Probable histone deacetylase 1-A (hdac1-a), Xenopus laevis

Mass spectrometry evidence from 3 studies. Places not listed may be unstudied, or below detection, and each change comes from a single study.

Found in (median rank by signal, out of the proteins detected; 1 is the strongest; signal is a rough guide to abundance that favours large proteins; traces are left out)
oocytes [rank 2100 of 5100 (1 study)]

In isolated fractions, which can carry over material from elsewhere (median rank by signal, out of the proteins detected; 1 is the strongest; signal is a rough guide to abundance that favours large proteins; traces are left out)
egg extract, chromatin [rank 200 of 1100 (2 studies, 170 to 240)]

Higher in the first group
UV-C irradiated DNA vs untreated DNA — sperm chromatin re-isolated from Xenopus laevis egg extract — 1.9× (n=4)

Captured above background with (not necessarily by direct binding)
SCAI-N antibody pull-down vs control IgG — antibody pull-downs from Xenopus laevis egg extract — quantified only in SCAI-N (n=4)